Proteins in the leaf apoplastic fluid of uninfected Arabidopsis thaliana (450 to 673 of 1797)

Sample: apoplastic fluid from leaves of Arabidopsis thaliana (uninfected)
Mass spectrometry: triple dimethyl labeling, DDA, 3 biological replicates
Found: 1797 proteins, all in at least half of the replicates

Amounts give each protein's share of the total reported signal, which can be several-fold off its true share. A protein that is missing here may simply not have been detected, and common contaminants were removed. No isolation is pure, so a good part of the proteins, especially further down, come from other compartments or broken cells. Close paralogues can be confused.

| rank | gene | protein | abundance (%) |
| --- | --- | --- | --- |
| 450 | At2g19940 | Probable N-acetyl-gamma-glutamyl-phosphate reductase, chloroplastic | 0.02 |
| 451 | NAGLU | Alpha-N-acetylglucosaminidase | 0.02 |
| 452 | rpl14 | Large ribosomal subunit protein uL14c | 0.02 |
| 453 | PER53 | Peroxidase 53 | 0.02 |
| 454 | TUBB4/TUBB9 | Tubulin beta-4 chain | 0.02 |
| 455 | JAL35 | Jacalin-related lectin 35 | 0.02 |
| 456 | AIG2B | Protein AIG2 B | 0.019 |
| 457 | F2A19.90 | Pectin lyase-like superfamily protein | 0.019 |
| 458 | PNSL5 | Photosynthetic NDH subunit of lumenal location 5, chloroplastic | 0.019 |
| 459 | At5g44390 | Berberine bridge enzyme-like 25 | 0.019 |
| 460 | PLDALPHA1 | Phospholipase D alpha 1 | 0.019 |
| 461 | SCPL11 | Serine carboxypeptidase-like 11 | 0.019 |
| 462 | GLN1-2 | Glutamine synthetase cytosolic isozyme 1-2 | 0.019 |
| 463 | PER71 | Peroxidase 71 | 0.019 |
| 464 | MET1 | Protein MET1, chloroplastic | 0.019 |
| 465 | ALDH6B2 | Methylmalonate-semialdehyde dehydrogenase [acylating], mitochondrial | 0.019 |
| 466 | CBR2 | NADH-cytochrome b5 reductase-like protein | 0.019 |
| 467 | RPL15B/RPL15A | Large ribosomal subunit protein eL15y | 0.019 |
| 468 | NCER2 | Neutral ceramidase 2 | 0.019 |
| 469 | APP1 | Aminopeptidase P1 | 0.019 |
| 470 | GULLO6/GULLO5 | Probable L-gulonolactone oxidase 6 | 0.019 |
| 471 | MMI9.18 | Plant invertase/pectin methylesterase inhibitor superfamily protein | 0.019 |
| 472 | At1g02360 | At1g02360 | 0.019 |
| 473 | XTH22 | Xyloglucan endotransglucosylase/hydrolase protein 22 | 0.018 |
| 474 | BXL3 | Beta-D-xylosidase 3 | 0.018 |
| 475 | CYTC-1 | Cytochrome c-1 | 0.018 |
| 476 | GLXI-LIKE | At5g57040 | 0.018 |
| 477 | PYR4 | Dihydroorotase, mitochondrial | 0.018 |
| 478 | GLYK | D-glycerate 3-kinase, chloroplastic | 0.018 |
| 479 | SUMO1 | Small ubiquitin-related modifier 1 | 0.018 |
| 480 | At3g19000 | 2-oxoglutarate (2OG) and Fe(II)-dependent oxygenase superfamily protein | 0.018 |
| 481 | SPI-1 | At1g71950 | 0.018 |
| 482 | ALDH5F1 | Succinate-semialdehyde dehydrogenase, mitochondrial | 0.018 |
| 483 | BCAT3 | Branched-chain-amino-acid aminotransferase 3, chloroplastic | 0.018 |
| 484 | GDPDL4 | Glycerophosphodiester phosphodiesterase GDPDL4 | 0.018 |
| 485 | IMDH2 | 3-isopropylmalate dehydrogenase 2, chloroplastic | 0.018 |
| 486 | HINT | HISTIDINE TRIAD NUCLEOTIDE-BINDING 2 | 0.018 |
| 487 | EXL2 | Protein EXORDIUM-like 2 | 0.018 |
| 488 | At2g37500 | Arginine biosynthesis bifunctional protein ArgJ, chloroplastic | 0.018 |
| 489 | GSTU20 | Glutathione S-transferase U20 | 0.017 |
| 490 | At1g76020 | At1g76020 | 0.017 |
| 491 | XK2 | Xylulose kinase 2 | 0.017 |
| 492 | At4g12290 | Amine oxidase | 0.017 |
| 493 | At1g13930 | Nodulin-related protein 2 | 0.017 |
| 494 | FUM1 | Fumarate hydratase 1, mitochondrial | 0.017 |
| 495 | At1g43560 | Thioredoxin Y2, chloroplastic | 0.017 |
| 496 | FDH1 | Formate dehydrogenase, chloroplastic/mitochondrial | 0.017 |
| 497 | JAL5 | Jacalin-related lectin 5 | 0.017 |
| 498 | At1g50380 | Prolyl endopeptidase | 0.017 |
| 499 | PIP1-2 | Aquaporin PIP1-2 | 0.017 |
| 500 | SCPL34 | Serine carboxypeptidase-like 34 | 0.017 |
| 501 | VLN3 | Villin-3 | 0.017 |
| 502 | At4g13360 | 3-hydroxyisobutyryl-CoA hydrolase-like protein 3, mitochondrial | 0.017 |
| 503 | VHA-G1 | V-type proton ATPase subunit G1 | 0.017 |
| 504 | TL29 | Thylakoid lumenal 29 kDa protein, chloroplastic | 0.016 |
| 505 | CuAOgamma1 | Amine oxidase [copper-containing] gamma 1 | 0.016 |
| 506 | AAO | L-ascorbate oxidase | 0.016 |
| 507 | EXPA1 | Expansin-A1 | 0.016 |
| 508 | At1g76140 | Prolyl oligopeptidase family protein | 0.016 |
| 509 | At1g09640 | Probable elongation factor 1-gamma 1 | 0.016 |
| 510 | RD22 | BURP domain protein RD22 | 0.016 |
| 511 | F18O22_50 | Rubisco methyltransferase family protein | 0.016 |
| 512 | F19F18.40 | Acetamidase/Formamidase family protein | 0.016 |
| 513 | ATHX | Thioredoxin X, chloroplastic | 0.016 |
| 514 | At3g48460 | GDSL esterase/lipase At3g48460 | 0.016 |
| 515 | At5g66150 | Probable alpha-mannosidase At5g66150 | 0.016 |
| 516 | ACO2 | Aconitate hydratase 2, mitochondrial | 0.015 |
| 517 | PIP2-1 | Aquaporin PIP2-1 | 0.015 |
| 518 | PAA1 | Proteasome subunit alpha type-6-A | 0.015 |
| 519 | At5g26280 | AT5g26280/T19G15_130 | 0.015 |
| 520 | AVP1 | Pyrophosphate-energized vacuolar membrane proton pump 1 | 0.015 |
| 521 | PAP12 | Fe(3+)-Zn(2+) purple acid phosphatase 12 | 0.015 |
| 522 | ARD2/ARD3 | Acireductone dioxygenase 2 | 0.015 |
| 523 | OPR3 | 12-oxophytodienoate reductase 3 | 0.015 |
| 524 | At4g17830 | Acetylornithine deacetylase | 0.015 |
| 525 | PIP | Proline iminopeptidase | 0.015 |
| 526 | F12F1.20 | Pyridoxal phosphate homeostasis protein | 0.015 |
| 527 | CWINV1 | Beta-fructofuranosidase, insoluble isoenzyme CWINV1 | 0.015 |
| 528 | At5g16400 | Thioredoxin F2, chloroplastic | 0.015 |
| 529 | RPSaA | Small ribosomal subunit protein uS2z | 0.015 |
| 530 | APXS | L-ascorbate peroxidase S, chloroplastic/mitochondrial | 0.015 |
| 531 | petC | Cytochrome b6-f complex iron-sulfur subunit, chloroplastic | 0.014 |
| 532 | GRXS12 | Monothiol glutaredoxin-S12, chloroplastic | 0.014 |
| 533 | GLY3 | Persulfide dioxygenase ETHE1 homolog, mitochondrial | 0.014 |
| 534 | FAH | Fumarylacetoacetase | 0.014 |
| 535 | SHM4 | Serine hydroxymethyltransferase 4 | 0.014 |
| 536 | MDAR2 | Monodehydroascorbate reductase 2 | 0.014 |
| 537 | At5g67130 | PI-PLC X domain-containing protein At5g67130 | 0.014 |
| 538 | CCaP1 | Cytosolic calcium-binding protein 1 | 0.014 |
| 539 | PPDK | Pyruvate, phosphate dikinase 1, chloroplastic | 0.014 |
| 540 | F21O3.18 | DUF538 family protein | 0.014 |
| 541 | ARP1 | Large ribosomal subunit protein uL3z | 0.014 |
| 542 | At5g10770 | Aspartyl protease family protein At5g10770 | 0.014 |
| 543 | PME3 | Pectinesterase/pectinesterase inhibitor 3 | 0.014 |
| 544 | At5g58090 | Glucan endo-1,3-beta-glucosidase 6 | 0.014 |
| 545 | At4g16260 | Probable glucan endo-1,3-beta-glucosidase At4g16260 | 0.014 |
| 546 | At1g74260 | Probable phosphoribosylformylglycinamidine synthase, chloroplastic/mitochondrial | 0.014 |
| 547 | CCOAOMT1 | Caffeoyl-CoA O-methyltransferase 1 | 0.014 |
| 548 | At4g36945 | PLC-like phosphodiesterases superfamily protein | 0.014 |
| 549 | YCF54 | Protein YCF54, chloroplastic | 0.014 |
| 550 | RPL5A/RPL5B | Large ribosomal subunit protein uL18z | 0.014 |
| 551 | ACR11 | ACT domain-containing protein ACR11 | 0.014 |
| 552 | CYTB5-E | Cytochrome b5 isoform E | 0.014 |
| 553 | T23J7.130 | Aldose 1-epimerase | 0.014 |
| 554 | METK4 | S-adenosylmethionine synthase 4 | 0.014 |
| 555 | SBT3.13 | Subtilisin-like protease SBT3.13 | 0.014 |
| 556 | ANN1 | Annexin D1 | 0.013 |
| 557 | MRI1.6 | At5g57700 | 0.013 |
| 558 | GRP3 | Glycine-rich protein 3 | 0.013 |
| 559 | RD29A | Low-temperature-induced 78 kDa protein | 0.013 |
| 560 | PUR5 | Phosphoribosylformylglycinamidine cyclo-ligase, chloroplastic | 0.013 |
| 561 | RPL12C/RPL12A | Large ribosomal subunit protein bL12cx | 0.013 |
| 562 | GSTU5 | Glutathione S-transferase U5 | 0.013 |
| 563 | F2A19.140 | AT3g61540/F2A19_140 | 0.013 |
| 564 | SCPL50 | Serine carboxypeptidase-like 50 | 0.013 |
| 565 | At1g30720 | Berberine bridge enzyme-like 10 | 0.013 |
| 566 | GWD1 | Alpha-glucan water dikinase 1, chloroplastic | 0.013 |
| 567 | At4g24780 | Probable pectate lyase 18 | 0.013 |
| 568 | SBT4.11 | Subtilisin-like protease SBT4.11 | 0.013 |
| 569 | PGM1 | 2,3-bisphosphoglycerate-independent phosphoglycerate mutase 1 | 0.013 |
| 570 | PBB2 | Proteasome subunit beta type-7-B | 0.012 |
| 571 | At1g07750 | At1g07750/F24B9_13 | 0.012 |
| 572 | PSBO1 | Oxygen-evolving enhancer protein 1-1, chloroplastic | 0.012 |
| 573 | GLP10 | Germin-like protein subfamily 2 member 4 | 0.012 |
| 574 | At5g63180 | Probable pectate lyase 22 | 0.012 |
| 575 | BGAL9 | Beta-galactosidase 9 | 0.012 |
| 576 | At4g09670 | Uncharacterized oxidoreductase At4g09670 | 0.012 |
| 577 | ALDH10A8 | Aminoaldehyde dehydrogenase ALDH10A8, chloroplastic | 0.012 |
| 578 | RPS2C/RPS2D | Small ribosomal subunit protein uS5x | 0.012 |
| 579 | SBT2.3 | Subtilisin-like protease SBT2.3 | 0.012 |
| 580 | AARE | Acylamino-acid-releasing enzyme | 0.012 |
| 581 | ACS | Acetyl-coenzyme A synthetase, chloroplastic/glyoxysomal | 0.012 |
| 582 | At5g41870 | At5g41870 | 0.012 |
| 583 | HSP70-7 | Heat shock 70 kDa protein 7, chloroplastic | 0.012 |
| 584 | At4g38220 | N-acyl-L-amino-acid amidohydrolase | 0.012 |
| 585 | RPL13B | Large ribosomal subunit protein eL13z | 0.012 |
| 586 | LTPG6 | Non-specific lipid transfer protein GPI-anchored 6 | 0.012 |
| 587 | GRF9 | 14-3-3-like protein GF14 mu | 0.012 |
| 588 | AIG2LB | AIG2-like protein B | 0.012 |
| 589 | F1P2.110 | Alpha/beta-Hydrolases superfamily protein | 0.012 |
| 590 | THIC | Phosphomethylpyrimidine synthase, chloroplastic | 0.012 |
| 591 | GSTU17 | Glutathione S-transferase U17 | 0.012 |
| 592 | ALDH7B4 | Aldehyde dehydrogenase family 7 member B4 | 0.012 |
| 593 | At3g61260 | Uncharacterized protein At3g61260 | 0.012 |
| 594 | PME17 | Probable pectinesterase/pectinesterase inhibitor 17 | 0.012 |
| 595 | IVD | Isovaleryl-CoA dehydrogenase, mitochondrial | 0.012 |
| 596 | At5g42100 | Glucan endo-1,3-beta-glucosidase 10 | 0.012 |
| 597 | ALDH12A1 | Delta-1-pyrroline-5-carboxylate dehydrogenase 12A1, mitochondrial | 0.012 |
| 598 | CWINV3 | Beta-fructofuranosidase, insoluble isoenzyme CWINV3 | 0.012 |
| 599 | PXM16 | Insulin-degrading enzyme-like 1, peroxisomal | 0.012 |
| 600 | AAC1 | ADP,ATP carrier protein 1, mitochondrial | 0.012 |
| 601 | CP33 | RNA-binding protein CP33, chloroplastic | 0.012 |
| 602 | GAPA2 | Glyceraldehyde-3-phosphate dehydrogenase GAPA2, chloroplastic | 0.012 |
| 603 | EGC2 | EG45-like domain containing protein 2 | 0.012 |
| 604 | PU1 | Pullulanase 1, chloroplastic | 0.011 |
| 605 | ACX4 | Acyl-coenzyme A oxidase 4, peroxisomal | 0.011 |
| 606 | At2g15780 | At2g15780/F19G14.22 | 0.011 |
| 607 | VLN2 | Villin-2 | 0.011 |
| 608 | CLPT1 | ATP-dependent Clp protease ATP-binding subunit CLPT1, chloroplastic | 0.011 |
| 609 | HOL1 | Thiocyanate methyltransferase 1 | 0.011 |
| 610 | At3g57050 | Cystathionine beta-lyase, chloroplastic | 0.011 |
| 611 | PME61 | Probable pectinesterase/pectinesterase inhibitor 61 | 0.011 |
| 612 | TL17 | Thylakoid lumenal 17.4 kDa protein, chloroplastic | 0.011 |
| 613 | FOX1 | Berberine bridge enzyme-like 3 | 0.011 |
| 614 | E1 ALPHA | Pyruvate dehydrogenase E1 component subunit alpha-1, mitochondrial | 0.011 |
| 615 | GGAT2 | Glutamate--glyoxylate aminotransferase 2 | 0.011 |
| 616 | At1g54790 | GDSL esterase/lipase At1g54790 | 0.011 |
| 617 | MSD1 | Superoxide dismutase [Mn] 1, mitochondrial | 0.011 |
| 618 | T31P16_150 | (3R)-hydroxymyristoyl-[acyl-carrier-protein] dehydratase | 0.011 |
| 619 | SPDSYN2 | Spermidine synthase 2 | 0.011 |
| 620 | CLPX1/CLPX3 | CLP protease regulatory subunit CLPX1, mitochondrial | 0.011 |
| 621 | TUBA6 | Tubulin alpha-6 chain | 0.011 |
| 622 | GPX1/GPX7 | Phospholipid hydroperoxide glutathione peroxidase 1, chloroplastic | 0.011 |
| 623 | FAB2 | Stearoyl-[acyl-carrier-protein] 9-desaturase 7, chloroplastic | 0.011 |
| 624 | SCPL33 | Serine carboxypeptidase-like 33 | 0.011 |
| 625 | HSP90-2/HSP90-3/HSP90-4 | Heat shock protein 90-2 | 0.011 |
| 626 | GRF6 | 14-3-3-like protein G-BOX factor 14 lambda | 0.011 |
| 627 | F13I12.120 | Thylakoid soluble phosphoprotein | 0.011 |
| 628 | At1g23190 | Probable phosphoglucomutase, cytoplasmic 1 | 0.011 |
| 629 | At1g65900 | At1g65900/F12P19_7 | 0.011 |
| 630 | GLP4 | Germin-like protein subfamily 2 member 1 | 0.011 |
| 631 | KTI4 | Kunitz trypsin inhibitor 4 | 0.011 |
| 632 | NDPK3 | Nucleoside diphosphate kinase III, chloroplastic/mitochondrial | 0.011 |
| 633 | ISA3 | Isoamylase 3, chloroplastic | 0.011 |
| 634 | MES2 | Methylesterase 2 | 0.011 |
| 635 | PSAE1 | Photosystem I reaction center subunit IV A, chloroplastic | 0.011 |
| 636 | BSL1 | Serine/threonine-protein phosphatase BSL1 | 0.011 |
| 637 | PER17 | Peroxidase 17 | 0.01 |
| 638 | GRF2 | 14-3-3-like protein GF14 omega | 0.01 |
| 639 | NAD-ME2 | NAD-dependent malic enzyme 2, mitochondrial | 0.01 |
| 640 | MES3 | Methylesterase 3 | 0.01 |
| 641 | GLX2-4 | Probable hydroxyacylglutathione hydrolase 2, chloroplastic | 0.01 |
| 642 | ERD10 | Dehydrin ERD10 | 0.01 |
| 643 | At5g08670/At5g08690/At5g08680 | ATP synthase subunit beta-1, mitochondrial | 0.01 |
| 644 | At2g20420 | Succinate--CoA ligase [ADP-forming] subunit beta, mitochondrial | 0.01 |
| 645 | HSP70-3 | Heat shock 70 kDa protein 3 | 0.01 |
| 646 | At5g06060 | Tropinone reductase homolog At5g06060 | 0.01 |
| 647 | RDL2 | Probable cysteine protease RDL2 | 0.01 |
| 648 | RPL27AB/RPL27AC | Large ribosomal subunit protein uL15y | 0.01 |
| 649 | ACX1 | Peroxisomal acyl-coenzyme A oxidase 1 | 0.01 |
| 650 | PDH2 | Pyruvate dehydrogenase E1 component subunit beta-1, mitochondrial | 0.01 |
| 651 | At3g12390/At5g13850 | Nascent polypeptide-associated complex subunit alpha-like protein 1 | 0.01 |
| 652 | RPL8C | Large ribosomal subunit protein uL2x | 0.01 |
| 653 | T24H18_110 | Leucine-rich repeat (LRR) family protein | 0.01 |
| 654 | CP29B | RNA-binding protein CP29B, chloroplastic | 0.01 |
| 655 | MSR4 | Peptide methionine sulfoxide reductase A4, chloroplastic | 0.01 |
| 656 | PDX11 | Pyridoxal 5'-phosphate synthase subunit PDX1.1 | 0.01 |
| 657 | At5g14450 | GDSL esterase/lipase At5g14450 | 0.01 |
| 658 | YchF1 | Obg-like ATPase 1 | 0.0099 |
| 659 | PME34 | Probable pectinesterase/pectinesterase inhibitor 34 | 0.0099 |
| 660 | SBP1 | Selenium-binding protein 1 | 0.0099 |
| 661 | RPL9B | Large ribosomal subunit protein uL6z/uL6y | 0.0099 |
| 662 | At5g66090 | Cell wall integrity/stress response component | 0.0098 |
| 663 | PGD1 | 6-phosphogluconate dehydrogenase, decarboxylating 1, chloroplastic | 0.0098 |
| 664 | At2g22230 | (3R)-hydroxymyristoyl-[acyl-carrier-protein] dehydratase | 0.0097 |
| 665 | At4g01130 | GDSL esterase/lipase At4g01130 | 0.0097 |
| 666 | PAB2 | Polyadenylate-binding protein 2 | 0.0096 |
| 667 | TIL | Temperature-induced lipocalin-1 | 0.0096 |
| 668 | DHAR3 | Glutathione S-transferase DHAR3, chloroplastic | 0.0095 |
| 669 | At3g13560 | Glucan endo-1,3-beta-glucosidase 4 | 0.0095 |
| 670 | GSTF8 | Glutathione S-transferase F8, chloroplastic | 0.0095 |
| 671 | At3g54440 | Lactase | 0.0093 |
| 672 | At5g16450 | Putative 4-hydroxy-4-methyl-2-oxoglutarate aldolase 2 | 0.0093 |
| 673 | PAE5 | Pectin acetylesterase 5 | 0.0093 |